## SAUSA300_0382, L-cystine uptake protein TcyP in Staphylococcus aureus

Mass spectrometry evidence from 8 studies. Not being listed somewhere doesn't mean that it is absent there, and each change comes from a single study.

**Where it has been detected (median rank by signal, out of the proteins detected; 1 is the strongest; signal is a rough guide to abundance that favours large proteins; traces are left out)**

• cultured cells  no. 620 of 1400 (7 studies, 370 to 1200)

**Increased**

• cells of Staphylococcus aureus USA300 LAC grown in TSB | 16 h vs 3 h of growth | 1.7-fold (n=4)

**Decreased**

• Staphylococcus aureus USA300 Lac (JE2) cells | 6 µM L15 (5 h) vs DMSO | 3.3-fold (n=4)
• secreted proteins from Staphylococcus aureus USA300 LAC cultures grown in TSB | 16 h vs 3 h of growth | 3.4-fold (n=4)

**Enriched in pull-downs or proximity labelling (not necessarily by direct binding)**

• probe-labelled Staphylococcus aureus USA300 cells, avidin pull-down | probe A-PM-P1 50 µM vs DMSO | 2.1-fold (n=4)